== Proteome of primary human umbilical vein endothelial cells 120 h after mock exposure [1-438 of 1752] ==

Endothelial cells from human umbilical veins were grown in primary culture, treated for 1 h with conditioned medium from uninfected Vero cells as a control for SARS-CoV-2 exposure, and then kept in basal endothelial medium. The cells were collected five days later and their proteins measured by label-free mass spectrometry.

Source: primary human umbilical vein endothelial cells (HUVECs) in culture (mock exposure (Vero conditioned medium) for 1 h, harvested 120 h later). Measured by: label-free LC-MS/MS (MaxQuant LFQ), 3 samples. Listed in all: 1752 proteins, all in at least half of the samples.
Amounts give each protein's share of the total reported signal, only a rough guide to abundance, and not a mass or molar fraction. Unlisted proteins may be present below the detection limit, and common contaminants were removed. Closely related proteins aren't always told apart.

VIM: 5%; ACTB: 5%; MYH9: 3.1%; TMSB4X: 2.6%; ANXA2/ANXA2P2: 2%; HSP90B1: 1.8%; FLNB: 1.3%; HSPA5: 1.3%; VWF: 1.2%; HSP90AB1: 1.2%; HSPG2: 1.1%; TPM4: 1%; HSPA8: 0.83%; H2BC13/H2BC14/H2BC15/…: 0.82%; CALR: 0.8%; LMNA: 0.78%; EEF1A1/EEF1A1P5: 0.77%; FLNA: 0.76%; TUBB4B: 0.75%; TXNDC5: 0.72%; HSPB1: 0.72%; MSN: 0.72%; GAPDH: 0.7%; AHNAK: 0.66%; FN1: 0.66%.
HNRNPA1/HNRNPA1L2: 0.62%; ENO1: 0.61%; PDIA3: 0.61%; HSP90AA1: 0.6%; TGM2: 0.6%; ACTN4: 0.58%; PDIA4: 0.58%; TAGLN2: 0.54%; P4HB: 0.54%; VCP: 0.54%; THBS1: 0.53%; PRDX1: 0.53%; ANXA1: 0.53%; EEF2: 0.53%; YWHAZ: 0.5%; H4C1: 0.48%; YWHAE: 0.48%; TUBA1B: 0.47%; PKM: 0.45%; PPIA: 0.45%; HSPD1: 0.45%; ALDOA: 0.44%; TKT: 0.43%; H2AC6/H2AC25/H2AC4: 0.42%; ATP5F1B: 0.41%.
CFL1: 0.4%; HNRNPA2B1: 0.4%; NCL: 0.38%; NPM1: 0.36%; PFN1: 0.36%; TMSB10: 0.36%; CALM3/CALM2/CALM1: 0.36%; MYL6: 0.35%; EFEMP1: 0.34%; ANXA5: 0.34%; TLN1: 0.33%; RBMX/RBMXL1: 0.33%; CALU: 0.33%; HNRNPA3: 0.33%; PLEC: 0.32%; TPI1: 0.31%; CSRP1: 0.29%; HNRNPU: 0.29%; SERPINH1: 0.28%; FKBP1A: 0.28%; HNRNPK: 0.28%; HMGB1: 0.27%; TPM3: 0.26%; PDIA6: 0.26%; ACTN1: 0.26%.
CALD1: 0.26%; S100A6: 0.26%; ATP5F1A: 0.25%; HNRNPC/HNRNPCL1/HNRNPCL2: 0.25%; CKAP4: 0.25%; PPIB: 0.23%; LDHB: 0.23%; RAB11FIP1: 0.23%; CTSB: 0.23%; EIF5A/EIF5AL1: 0.23%; RPL4: 0.22%; MYH10: 0.22%; CLTC: 0.22%; ANXA6: 0.22%; RPLP2: 0.22%; RCN1: 0.21%; CCN1: 0.21%; NES: 0.21%; SPTAN1: 0.21%; GSTP1: 0.21%; FABP5: 0.2%; HNRNPD: 0.2%; YBX1: 0.2%; VCL: 0.2%; PGK1: 0.19%.
UCHL1: 0.19%; LDHA: 0.19%; EIF4A1: 0.18%; CAVIN1: 0.18%; MYL12A/MYL12B: 0.18%; HYOU1: 0.17%; H1-4: 0.17%; PFKP: 0.17%; PARK7: 0.17%; RPL7: 0.17%; H3C1/H3C15/H3-4/…: 0.17%; RPL7A: 0.16%; WDR1: 0.16%; PLS3: 0.16%; TUBB8: 0.15%; ALDH1A1: 0.15%; ZYX: 0.15%; MAP4: 0.15%; ARHGDIA: 0.15%; PRDX2: 0.14%; PGAM1: 0.14%; CAV1: 0.14%; CCT5: 0.14%; RRBP1: 0.14%; SERBP1: 0.14%.
CCT2: 0.14%; RAN: 0.14%; SPTBN1: 0.14%; STIP1: 0.14%; CCT3: 0.14%; AKAP12: 0.14%; UBA1: 0.14%; CRIP2: 0.13%; DYNC1H1: 0.13%; HHIP: 0.13%; HMGA1: 0.13%; STMN1: 0.13%; PRDX6: 0.13%; HNRNPM: 0.13%; YWHAB: 0.13%; PTBP1: 0.13%; CCT8: 0.13%; RPL6: 0.13%; FASN: 0.13%; SERPINE1: 0.12%; LMNB1: 0.12%; SFPQ: 0.12%; YWHAG: 0.12%; TPM1: 0.12%; HNRNPH1: 0.12%.
PECAM1: 0.12%; CAVIN2: 0.11%; TUBB: 0.11%; FSCN1: 0.11%; GANAB: 0.11%; CAP1: 0.11%; HSPA9: 0.11%; RPS12: 0.11%; LGALS1: 0.11%; ARHGDIB: 0.11%; PRKCSH: 0.11%; HMGN2: 0.11%; RPL10A: 0.11%; RPL15: 0.1%; NME1: 0.1%; TXN: 0.1%; GDI2: 0.1%; ITGB1: 0.1%; EEF1D: 0.1%; RPL5: 0.099%; PGD: 0.099%; CCT6A: 0.098%; ILF3: 0.097%; RPL13: 0.096%; MDH2: 0.096%.
RPSA: 0.096%; BASP1: 0.095%; RPL12: 0.095%; GSTO1: 0.094%; H1-5: 0.093%; RPS8: 0.092%; COL18A1: 0.092%; FKBP4: 0.091%; TUFM: 0.09%; IQGAP1: 0.09%; ERH: 0.09%; YWHAQ: 0.09%; GPI: 0.09%; HSPA1B/HSPA1A: 0.087%; RPL3: 0.087%; RHOA: 0.086%; RPS4X: 0.086%; TCP1: 0.085%; RPL27: 0.085%; SNCA: 0.084%; MARCKS: 0.084%; PABPC1: 0.084%; RNH1: 0.084%; SH3BGRL3: 0.083%; CTTN: 0.083%.
ARPC1B: 0.082%; DPYSL2: 0.081%; TUBB6: 0.081%; RPL8: 0.08%; MVP: 0.08%; RPS7: 0.08%; S100A11: 0.08%; CAPZB: 0.08%; CCT7: 0.079%; RPS3: 0.078%; RPS3A: 0.077%; CANX: 0.076%; MCAM: 0.076%; MYL1/MYL3: 0.076%; RACK1: 0.075%; MMRN2: 0.075%; HSPA4: 0.074%; ACTR3: 0.074%; RPS14: 0.074%; RPS27A: 0.073%; RPLP0/RPLP0P6: 0.072%; SYNCRIP: 0.072%; TXNRD1: 0.072%; WARS1: 0.072%; RPL23A: 0.071%.
GSN: 0.071%; EZR: 0.071%; RPL36: 0.071%; HNRNPL: 0.071%; SND1: 0.07%; HDGF: 0.07%; RPS11: 0.069%; FHL2: 0.069%; CORO1C: 0.069%; PSMD2: 0.068%; CLIC4: 0.068%; SSB: 0.068%; CLIC1: 0.068%; RPS15: 0.067%; EPRS1: 0.067%; XRCC6: 0.066%; RPL10: 0.066%; TPM2: 0.066%; TRIM28: 0.065%; MATR3: 0.064%; PLIN3: 0.064%; ANP32A: 0.063%; RPS13: 0.063%; MTPN: 0.063%; RPS26/RPS26P11: 0.063%.
CTNNA1: 0.063%; RPS28: 0.063%; RPL28: 0.063%; RPS17: 0.062%; PRDX3: 0.062%; CAPZA1: 0.062%; PDLIM1: 0.061%; EIF4H: 0.061%; CCN2: 0.061%; USO1: 0.061%; PDLIM5: 0.06%; SRSF1: 0.06%; MAP1B: 0.06%; RPS6: 0.06%; LAMC1: 0.059%; RPL17: 0.059%; GOT2: 0.059%; PSMC4: 0.059%; SET/SETSIP: 0.059%; CCT4: 0.058%; LAMB1: 0.058%; NME2/NME2P1: 0.058%; EHD2: 0.058%; CLU: 0.058%; CTNND1: 0.056%.
TPR: 0.056%; TPT1: 0.056%; PTMS: 0.056%; COTL1: 0.055%; PSMB1: 0.055%; RANBP1: 0.055%; NAP1L1: 0.054%; EEF1G: 0.054%; PDCD6IP: 0.054%; RPS2: 0.054%; ARCN1: 0.054%; EEA1: 0.054%; VDAC1: 0.054%; PTMA: 0.053%; IDH2: 0.053%; COPG1: 0.053%; COPA: 0.053%; PA2G4: 0.053%; RPS10/RPS10P5: 0.053%; BANF1: 0.053%; KHSRP: 0.052%; PNP: 0.052%; PPA1: 0.052%; GLUD1/GLUD2: 0.051%; PAICS: 0.051%.
G6PD: 0.051%; PTGES3: 0.051%; RPL11: 0.051%; DDX17: 0.051%; ELAVL1: 0.051%; EIF4G1: 0.05%; RPS19: 0.05%; SEPTIN2: 0.05%; RPS18: 0.05%; RPN1: 0.05%; RPL26: 0.05%; MDH1: 0.05%; RDX: 0.05%; KPNB1: 0.05%; RPL21: 0.05%; SEPTIN11: 0.05%; ACLY: 0.05%; EIF4B: 0.05%; YWHAH: 0.05%; XRCC5: 0.049%; FLNC: 0.049%; EPB41L3: 0.049%; VAT1: 0.049%; CDC37: 0.049%; CTSZ: 0.049%.
SRSF3: 0.049%; EIF3A: 0.048%; PCBP1: 0.048%; NAMPT: 0.048%; DDX39B: 0.048%; TALDO1: 0.048%; RPL27A: 0.048%; CDV3: 0.048%; COPB1: 0.048%; PSMA5: 0.047%; ACTR2: 0.047%; NONO: 0.046%; RPS21: 0.046%; HADHB: 0.046%; AHCY: 0.046%; DBN1: 0.046%; IMPDH2: 0.046%; RCN3: 0.046%; SLC25A5: 0.046%; PEBP1: 0.046%; MAT2A: 0.045%; HDLBP: 0.045%; IMMT: 0.045%; NUCB1: 0.045%; CNN2: 0.045%.
RPL23: 0.045%; RPL30: 0.044%; RPL18: 0.044%; CAST: 0.044%; MAPRE1: 0.044%; NACA: 0.044%; PHB1: 0.044%; NUCB2: 0.043%; AKR1A1: 0.043%; GPX1: 0.043%; COPB2: 0.042%; RALA: 0.042%; YBX3: 0.042%; ANXA3: 0.042%; S100A10: 0.042%; RPL31: 0.042%; VDAC2: 0.042%; SFXN1: 0.042%; SERPINB6: 0.042%; CNN3: 0.041%; EHD4: 0.041%; ARPC2: 0.041%; PRCP: 0.041%; PSMC2: 0.041%; HADHA: 0.04%.
MIF: 0.04%; ERP44: 0.04%; RPL32: 0.039%; LASP1: 0.039%; CACYBP: 0.039%; NPC2: 0.039%; RTCB: 0.038%; MYO1C: 0.038%; AARS1: 0.038%; CAND1: 0.038%; FKBP3: 0.038%; RPS20: 0.038%; CTNNB1: 0.038%; TPD52L2: 0.038%; RPS25: 0.038%; RPL29: 0.038%; ST13/ST13P5/ST13P4: 0.038%; HSPE1: 0.038%; PSME1: 0.038%; SUB1: 0.038%; PXN: 0.037%; RPL35: 0.037%; PLOD2: 0.037%; SRSF2: 0.037%; DYNC1I2: 0.037%.
PSMA7: 0.037%; SF3B2: 0.037%; KHDRBS1: 0.036%; PRDX4: 0.036%; DPYSL3: 0.036%; DCTN2: 0.036%; MYOF: 0.036%; KIF5B: 0.036%; DDX1: 0.036%; SERPINB9: 0.036%; CAPN2: 0.036%; CAPZA2: 0.035%; PDCD5: 0.035%; LMNB2: 0.034%; EEF1B2: 0.034%; NNMT: 0.034%; FUS: 0.034%; KRT18: 0.033%; HNRNPH3: 0.033%; RPL13A: 0.033%; MANF: 0.033%; MTHFD1: 0.033%; HMGN1: 0.033%; LARS1: 0.033%; EIF2S3/EIF2S3B: 0.033%.
MMRN1: 0.033%; NANS: 0.032%; NUTF2: 0.032%; SRI: 0.032%; ITGA5: 0.032%; LAP3: 0.032%; PFKL: 0.032%; HNRNPAB: 0.032%; CD9: 0.032%; HSPH1: 0.032%; BSG: 0.032%; HNRNPF: 0.032%; SEPTIN7: 0.032%.

Von Willebrand factor, stored in endothelial Weibel–Palade bodies, and perlecan (HSPG2) sit close to the top, marking these as endothelial cells. Secreted matrix and adhesive proteins such as fibronectin and thrombospondin-1 are also prominent, alongside the usual cytoskeletal proteins and ER chaperones.